Danio rerio pde6d (Retinal rod rhodopsin-sensitive cGMP 3',5'-cyclic phosphodiesterase subunit delta)

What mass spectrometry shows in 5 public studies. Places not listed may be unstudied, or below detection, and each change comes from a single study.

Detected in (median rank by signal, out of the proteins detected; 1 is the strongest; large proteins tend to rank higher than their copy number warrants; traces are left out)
• eye | rank 1200 of 2700 (1 study)
• larva | rank 2400 of 6000 (1 study)
• PAC2 cells | rank 2500 of 6400 (1 study)
• sperm | rank 2200 of 4700 (1 study)
• atrium | rank 3600 of 5300 (1 study)